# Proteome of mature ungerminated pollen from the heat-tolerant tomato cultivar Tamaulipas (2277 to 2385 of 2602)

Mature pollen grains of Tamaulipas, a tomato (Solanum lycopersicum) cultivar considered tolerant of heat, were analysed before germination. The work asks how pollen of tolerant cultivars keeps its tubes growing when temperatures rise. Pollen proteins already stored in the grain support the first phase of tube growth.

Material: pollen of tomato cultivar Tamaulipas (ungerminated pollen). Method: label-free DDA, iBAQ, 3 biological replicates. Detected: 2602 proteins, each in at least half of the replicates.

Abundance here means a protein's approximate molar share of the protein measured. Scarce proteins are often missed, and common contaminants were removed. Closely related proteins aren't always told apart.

| id | description | matched species | amount (ppm) |
| --- | --- | --- | --- |
| T459_29556 | Solyc11g007090.3.1 Aspartyl aminopeptidase (AHRD V3.3 *** A0A2G2Y6D5_CAPAN) | Capsicum annuum | 5.9 |
| A0A2G3D874 | Solyc02g091100.3.1 2-hydroxyacyl-CoA lyase (AHRD V3.3 *** A0A2G3D874_CAPCH) |  | 5.9 |
| Solyc10g006980.3.13-deoxy-manno-octuloso | Solyc10g006980.3.1 3-deoxy-manno-octulosonate cytidylyltransferase (AHRD V3.3 *** KDSB_MAIZE) |  | 5.9 |
| Solyc02g078640.3.1ProteinMO.1 | Solyc02g078640.3.1 Protein MO.1 |  | 5.9 |
| T459_30316 | Solyc04g053120.3.1 4-alpha-glucanotransferase (AHRD V3.3 *** A0A1U8EWW1_CAPAN) | Capsicum annuum | 5.9 |
| Solyc05g015220.3.1Mannosyl-oligosacchari | Solyc05g015220.3.1 Mannosyl-oligosaccharide glucosidase GC.1 |  | 5.9 |
| Solyc07g042910.4.1transmembraneprotein(A | Solyc07g042910.4.1 transmembrane protein (AHRD V3.3 *** AT5G58100.2) |  | 5.9 |
| Solyc01g009050.3.1Molybdopterinbiosynthe | Solyc01g009050.3.1 Molybdopterin biosynthesis protein CN.1 |  | 5.9 |
| T459_29746 | Solyc11g006340.2.1 Phosphoribosylaminoimidazole carboxylase (AHRD V3.3 *** A0A2G2Y6X3_CAPAN) | Capsicum annuum | 5.8 |
| MP_TR19423_c0_g1_i1_g.55507 | Solyc01g067930.5.1 Xyloglucan 6-xylosyltransferase 1 (AHRD V3.11 *** tr | Noccaea caerulescens | 5.8 |
| CTI12_AA203450 | Solyc05g012610.3.1 Appr-1-p processing enzyme family protein (AHRD V3.3 *** A0A2U1M8F6_ARTAN) | Artemisia annua | 5.8 |
| LOC109014060 | Solyc02g080340.3.1 Patatin (AHRD V3.3 *** A0A2I4H6Z2_9ROSI) | Juglans regia | 5.7 |
| BVC80_9087g92 | Solyc07g063190.4.1 Thioredoxin (AHRD V3.11 *** tr | Macleaya cordata | 5.7 |
| Solyc07g062130.3.1trifunctionalUDP-gluco | Solyc07g062130.3.1 trifunctional UDP-glucose 4,6-dehydratase/UDP-4-keto-6-deoxy-D-glucose 3,5-epimerase/UDP-4-keto-L-rhamnose-reductase RH.1 |  | 5.7 |
| CTI12_AA203550 | Solyc02g087580.3.1 Actin cross-linking (AHRD V3.3 *** A0A2U1P1I6_ARTAN) | Artemisia annua | 5.7 |
| CEY00_Acc22028 | Solyc03g112270.3.1 Plant intracellular Ras-group-related LRR protein (AHRD V3.3 *** A0A2R6PS30_ACTCH) | Actinidia chinensis | 5.7 |
| B6UFA0 | Solyc09g074360.4.1 RNA binding protein (AHRD V3.3 *** B6UFA0_MAIZE) | Zea mays | 5.7 |
| G3LY22 | Solyc07g008320.3.1 Calcium-transporting ATPase (AHRD V3.3 *** G3LY22_SOLLC) | Solanum lycopersicum | 5.7 |
| Solyc09g005900.2.1centrosomalproteinof13 | Solyc09g005900.2.1 centrosomal protein of 135 kDa-like protein (AHRD V3.3 *** AT2G37370.3) |  | 5.7 |
| Solyc08g081010.3.1gamma-glutamylcysteine | Solyc08g081010.3.1 gamma-glutamylcysteine synthetase 1 |  | 5.7 |
| Solyc04g009600.3.1TRAF-likesuperfamilypr | Solyc04g009600.3.1 TRAF-like superfamily protein (AHRD V3.3 *** AT3G11950.5) |  | 5.6 |
| BVC80_1823g43 | Solyc02g083290.4.1 Protein kinase domain (AHRD V3.3 *** A0A200QZU4_9MAGN) | Macleaya cordata | 5.6 |
| LOC109011757 | Solyc04g071320.5.1 ubiquitin carboxyl-terminal hydrolase FAM188A-like (AHRD V3.11 *** tr | Juglans regia | 5.6 |
| CQW23_10601 | Solyc04g076620.4.1 E3 ubiquitin-protein ligase UPL2 (AHRD V3.3 *** A0A2G2X032_CAPBA) | Capsicum baccatum | 5.6 |
| Solyc02g087170.4.1GPIethanolaminephospha | Solyc02g087170.4.1 GPI ethanolamine phosphate transferase.1 |  | 5.6 |
| T459_34820 | Solyc05g055420.4.1 Glycosyltransferase family protein 64 protein C5 (AHRD V3.3 *** A0A1U8GRM7_CAPAN) | Capsicum annuum | 5.5 |
| CTI12_AA154720 | Solyc04g005430.4.1 S-adenosyl-L-methionine-dependent methyltransferases superfamily protein (AHRD V3.3 *** A0A2U1PA46_ARTAN) | Artemisia annua | 5.5 |
| T459_21578 | Solyc08g021920.4.1 DnaJ-like protein subfamily C GRV2 (AHRD V3.3 *** A0A2G2YXE7_CAPAN) | Capsicum annuum | 5.5 |
| GST | Solyc10g084400.2.1 Glutathione S-transferase (AHRD V3.3 *** Q76KW1_PEA) | Pisum sativum | 5.5 |
| Solyc07g045230.4.1GBF-interactingprotein | Solyc07g045230.4.1 GBF-interacting protein 1-like isoform .1 |  | 5.5 |
| Risap | Solyc06g071190.5.1 Rac5-interacting sub-apical pollen tube protein (AHRD V3.11 *** tr | Nicotiana tabacum | 5.5 |
| F4JYA0 | Solyc11g070090.1.1 AslB, putative (DUF239) (AHRD V3.3 *** F4JYA0_ARATH) | Arabidopsis thaliana | 5.5 |
| ACCase-A | Solyc12g056940.2.1 Acetyl CoA carboxylase (AHRD V3.3 *** Q42793_SOYBN) | Glycine max | 5.5 |
| Solyc06g053160.3.1ATPasefamilyAAAdomain- | Solyc06g053160.3.1 ATPase family AAA domain-containing protein.1 |  | 5.5 |
| Naga_100005g23 | Solyc03g063560.3.1 Glutamate synthase (AHRD V3.3 *** W7TEE5_9STRA) | Nannochloropsis gaditana | 5.5 |
| L195_g000082 | Solyc04g050510.3.1 Translational activator GCN1-like protein (AHRD V3.3 *** A0A2K3NKW4_TRIPR) | Trifolium pratense | 5.5 |
| T459_03866 | Solyc08g007360.3.1 Protein transport protein sec16 (AHRD V3.3 *** A0A2G3AP26_CAPAN) | Capsicum annuum | 5.5 |
| At1g20970 | Solyc05g008780.4.1 Calponin-like domain protein (AHRD V3.3 *-* F4HWC3_ARATH) | Arabidopsis thaliana | 5.5 |
| CQW23_14541 | Solyc03g058390.3.1 Eukaryotic translation initiation factor 5B (AHRD V3.11 *** tr | Capsicum baccatum | 5.5 |
| OTU5 | OVARIAN TUMOR DOMAIN-containing deubiquitinating enzyme 5 | Arabidopsis thaliana | 5.5 |
| Solyc01g006540.4.1lipoxygenaseC | Solyc01g006540.4.1 lipoxygenase C |  | 5.5 |
| ycf15 | Solyc00g500064.1.1 Ycf15 (AHRD V3.3 *-* A0A346JLD3_9ASTE) | Hydrangea serrata | 5.4 |
| A0A2G3CG15 | Solyc05g051400.5.1 Mitochondrial uncoupling protein 6 (AHRD V3.11 *** tr |  | 5.4 |
| CTI12_AA102150 | Solyc07g025140.5.1 Transducin/WD40 repeat-like superfamily protein (AHRD V3.11 *** tr | Artemisia annua | 5.4 |
| F4J3J5 | Solyc02g086520.3.1 Proline-rich receptor-like kinase, putative (DUF1421) (AHRD V3.3 *-* F4J3J5_ARATH) | Arabidopsis thaliana | 5.4 |
| CTI12_AA509830 | Solyc01g080400.3.1 Protein phosphatase 2C family protein (AHRD V3.3 *** A0A2U1LBE2_ARTAN) | Artemisia annua | 5.4 |
| A0A2G2ZWI3 | Solyc09g072970.3.1 U6 snRNA-associated Sm-like protein LSm2 (AHRD V3.3 *** A0A2G2ZWI3_CAPAN) | Capsicum annuum | 5.4 |
| CTI12_AA451890 | Solyc12g038630.2.1 BSD domain-containing protein (AHRD V3.3 *** A0A2U1LI52_ARTAN) | Artemisia annua | 5.4 |
| A0A2G3BXE8 | Solyc07g005480.3.1 Formin-like protein (AHRD V3.3 *-* A0A2G3BXE8_CAPCH) |  | 5.3 |
| Solyc04g007560.3.1BR.1 | Solyc04g007560.3.1 BR.1 |  | 5.3 |
| T459_07601 | Solyc09g091080.5.1 Myosin-7 (AHRD V3.11 *** tr | Capsicum annuum | 5.3 |
| At4g14368 | Solyc03g005590.2.1 Regulator of chromosome condensation (RCC1) family protein (AHRD V3.3 *** A0A1P8B4Z7_ARATH) | Arabidopsis thaliana | 5.3 |
| Solyc04g008340.2.1IAA-alanineresistancep | Solyc04g008340.2.1 IAA-alanine resistance protein.1 |  | 5.3 |
| LE_TR1503_c0_g1_i1_g.3986 | Solyc11g005600.2.1 Translation initiation factor eIF-2B subunit beta (AHRD V3.3 *** A0A1J3HDS0_NOCCA) | Noccaea caerulescens | 5.3 |
| Solyc07g056390.4.1Endoplasmicreticulumox | Solyc07g056390.4.1 Endoplasmic reticulum oxidoreductin.1 |  | 5.3 |
| Solyc01g098870.3.1hypotheticalprotein(AH | Solyc01g098870.3.1 hypothetical protein (AHRD V3.3 *-* AT1G54920.2) |  | 5.2 |
| A0A2G3CKX6 | Solyc03g034060.4.1 Proline-rich receptor-like protein kinase PERK5 (AHRD V3.3 *** A0A2G3CKX6_CAPCH) |  | 5.2 |
| CTI12_AA193720 | Solyc12g008710.2.1 Insulinase (Peptidase family M16) protein (AHRD V3.3 *** A0A2U1P5D1_ARTAN) | Artemisia annua | 5.2 |
| At5g04610 | Solyc11g007820.1.1 S-adenosyl-L-methionine-dependent methyltransferases superfamily protein (AHRD V3.3 *** F4JWB9_ARATH) | Arabidopsis thaliana | 5.2 |
| MNB8.11 | Solyc03g083010.3.1 Alpha/beta-Hydrolases superfamily protein (AHRD V3.3 *** Q9LVU7_ARATH) | Arabidopsis thaliana | 5.2 |
| At2g47090 | Solyc01g068390.3.1 Zinc ion binding/nucleic acid binding protein (AHRD V3.3 *-* F4IK69_ARATH) | Arabidopsis thaliana | 5.2 |
| Solyc05g053650.3.126Sproteasomenon-ATPas | Solyc05g053650.3.1 26S proteasome non-ATPase regulatory subunit.1 |  | 5.2 |
| LE_TR15470_c7_g1_i1_g.49204 | Solyc06g083920.4.1 Sn1-specific diacylglycerol lipase alpha (AHRD V3.3 *** A0A1J3GGI5_NOCCA) | Noccaea caerulescens | 5.1 |
| BVC80_9065g28 | Solyc11g010890.3.1 Exostosin-like (AHRD V3.3 *** A0A200PNJ6_9MAGN) | Macleaya cordata | 5.1 |
| A0A2G3CDP5 | Solyc04g015200.3.1 ATP-dependent 6-phosphofructokinase (AHRD V3.3 *** A0A2G3CDP5_CAPCH) |  | 5.1 |
| A0A2G3DE78 | Solyc04g007280.3.1 Nuclear pore complex protein NUP98A (AHRD V3.3 *** A0A2G3DE78_CAPCH) |  | 5.1 |
| I6N942 | Solyc00g500332.1.1 ATP synthase subunit alpha, chloroplastic (AHRD V3.3 *** I6N942_DATST) | Datura stramonium | 5.1 |
| Solyc06g060090.3.1Auxilin-relatedprotein | Solyc06g060090.3.1 Auxilin-related protein.1 |  | 5 |
| K4AYF5 | Solyc01g087650.4.1 Conserved oligomeric Golgi complex subunit 8 (AHRD V3.3 *** K4AYF5_SOLLC) |  | 5 |
| CQW23_21812 | Solyc09g005120.3.1 DnaJ protein ERDJ3A (AHRD V3.3 *** A0A2G2VZ69_CAPBA) | Capsicum baccatum | 5 |
| CTI12_AA500860 | Solyc01g099680.3.1 Rubber elongation factor (AHRD V3.3 *** A0A2U1LDB4_ARTAN) | Artemisia annua | 5 |
| DIN10 | Solyc07g007930.3.1 Raffinose synthase family protein (AHRD V3.3 *** F4K470_ARATH) | Arabidopsis thaliana | 4.9 |
| CTI12_AA199230 | Solyc08g082540.3.1 Galactose-binding domain-like protein (AHRD V3.3 *** A0A2U1P2Q8_ARTAN) | Artemisia annua | 4.9 |
| T459_03567 | Solyc04g049490.3.1 Vacuolar protein sorting-associated protein 53 A (AHRD V3.3 *** A0A2G3AN71_CAPAN) | Capsicum annuum | 4.9 |
| Solyc11g069270.2.1beta-galactosidase5 | Solyc11g069270.2.1 beta-galactosidase 5 |  | 4.9 |
| A0A2G3BJ53 | Solyc09g008000.3.1 ABC transporter G family member 24 (AHRD V3.3 *** A0A2G3BJ53_CAPCH) |  | 4.9 |
| L195_g025989 | Solyc08g080570.4.1 UDP-glucose 4-epimerase-like protein (AHRD V3.3 *** A0A2K3NI12_TRIPR) | Trifolium pratense | 4.9 |
| K4CM00 | Solyc08g067760.5.1 MLO-like protein (AHRD V3.11 *** tr |  | 4.8 |
| T459_30464 | Solyc12g056520.3.1 Exocyst complex component SEC5B (AHRD V3.3 *** A0A1U8F6Y7_CAPAN) | Capsicum annuum | 4.8 |
| T459_12323 | Solyc04g064760.3.1 Carboxypeptidase (AHRD V3.3 *** A0A1U8GE15_CAPAN) | Capsicum annuum | 4.8 |
| CFOL_v3_31615 | Solyc07g007830.5.1 BSD domain-containing protein (AHRD V3.11 *** tr | Cephalotus follicularis | 4.8 |
| A0A1U8EIK4 | Solyc04g008010.4.1 Protein VAC14-like protein (AHRD V3.3 *** A0A2G3CFD6_CAPCH) | Capsicum annuum | 4.8 |
| At1g51560 | Solyc06g063290.3.1 Pyridoxamine 5-phosphate oxidase family protein (AHRD V3.3 *** Q9C8K8_ARATH) | Arabidopsis thaliana | 4.7 |
| ure | Solyc05g014970.3.1 Urease (AHRD V3.3 *** Q93WI8_SOLTU) | Solanum lycopersicum | 4.7 |
| A0A2G3C7E4 | Solyc06g060630.1.1 Cation/H(+) antiporter 15 (AHRD V3.3 *** A0A2G3C7E4_CAPCH) |  | 4.7 |
| DE2 | Solyc02g020980.4.1 4-alpha-glucanotransferase (AHRD V3.3 *** Q6R608_SOLTU) | Solanum lycopersicum | 4.7 |
| BVC80_7767g2 | Solyc07g064740.3.1 Rab3 GTPase-activating protein catalytic subunit (AHRD V3.3 *** A0A200QG39_9MAGN) | Macleaya cordata | 4.7 |
| DARMORV10_A01P04110.1 | Solyc04g079280.4.1 Alpha/beta-hydrolases superfamily protein (AHRD V3.3 *** A0A068F542_BRANA) | Brassica napus | 4.6 |
| Solyc04g051590.3.1Glucanendo-1 | Solyc04g051590.3.1 Glucan endo-1,3-beta-glucosidase 5 (AHRD V3.3 *** A0A2G3B2K5_CAPCH) |  | 4.6 |
| CTI12_AA028360 | Solyc08g066180.3.1 Haloacid dehalogenase-like hydrolase family protein (AHRD V3.3 *** A0A2U1QHW6_ARTAN) | Artemisia annua | 4.6 |
| Solyc01g006510.3.1sorbitolrelatedenzyme | Solyc01g006510.3.1 sorbitol related enzyme |  | 4.6 |
| Solyc09g015930.3.1RNAhelicaseDEAD28 | Solyc09g015930.3.1 RNA helicase DEAD28 |  | 4.6 |
| LOC107802951 | Solyc12g088760.1.1 Subtilisin-like protease preproenzyme (AHRD V3.3 *** C7E4J6_TOBAC) | Nicotiana tabacum | 4.5 |
| T459_31776 | Solyc01g109130.3.1 Proteasome assembly chaperone 2 (AHRD V3.3 *** A0A1U8E8Q2_CAPAN) | Capsicum annuum | 4.5 |
| LOC109009989 | Solyc11g005170.2.1 RNA-binding protein 39-like (AHRD V3.3 *** A0A2I4GQQ7_9ROSI) | Juglans regia | 4.5 |
| CQW23_15249 | Solyc06g066610.4.1 Golgin candidate 5 (AHRD V3.3 *** A0A2G2WLI4_CAPBA) | Capsicum baccatum | 4.5 |
| Solyc08g006420.3.1nucleoporin(AHRDV3.3** | Solyc08g006420.3.1 nucleoporin (AHRD V3.3 *** AT4G31570.3) |  | 4.4 |
| CQW23_26957 | Solyc11g069400.2.1 Protein disulfide-isomerase (AHRD V3.3 *** A0A2G2VQ98_CAPBA) | Capsicum baccatum | 4.4 |
| BVC80_1787g210 | Solyc01g091560.2.1 Thioesterase superfamily (AHRD V3.3 *** A0A200QUL3_9MAGN) | Macleaya cordata | 4.4 |
| Solyc11g007840.3.1UDP-Glycosyltransferas | Solyc11g007840.3.1 UDP-Glycosyltransferase superfamily protein (AHRD V3.3 *** AT5G04480.1) |  | 4.4 |
| CTI12_AA130460 | Solyc06g007800.5.1 Mitochondrial inner membrane translocase subunit Tim17/Tim22/Tim23/peroxisomal protein PMP24 (AHRD V3.11 *** tr | Artemisia annua | 4.4 |
| CTI12_AA433000 | Solyc04g025540.3.1 Anthranilate phosphoribosyltransferase (AHRD V3.3 *** A0A2U1M0N4_ARTAN) | Artemisia annua | 4.4 |
| CTI12_AA190340 | Solyc11g020850.3.1 Zein-binding domain-containing protein (AHRD V3.3 *** A0A2U1P5H2_ARTAN) | Artemisia annua | 4.4 |
| gatA | Solyc10g007840.3.1 Glutamyl-tRNA(Gln) amidotransferase subunit A (AHRD V3.3 *** E4S4M7_CALKI) | Caldicellulosiruptor acetigenus | 4.4 |
| BVC80_9097g7 | Solyc10g086430.3.1 WD40 repeat (AHRD V3.3 *** A0A200QES9_9MAGN) | Macleaya cordata | 4.3 |
| SAC9 | Solyc08g044400.3.1 SacI homology domain-containing protein / WW domain-containing protein (AHRD V3.3 *** F4J9G0_ARATH) | Arabidopsis thaliana | 4.3 |
| CQW23_10466 | Solyc04g074630.4.1 Serine--tRNA ligase (AHRD V3.3 *** A0A2G2WZW7_CAPBA) | Capsicum baccatum | 4.3 |
| A0A1U8E418 | Solyc09g031970.3.1 Alpha-1,4 glucan phosphorylase (AHRD V3.3 *** A0A1U8E418_CAPAN) | Capsicum annuum | 4.3 |
| T459_30263 | Solyc04g054890.3.1 Acyl-coenzyme A oxidase (AHRD V3.3 *** A0A1U8F2S5_CAPAN) | Capsicum annuum | 4.3 |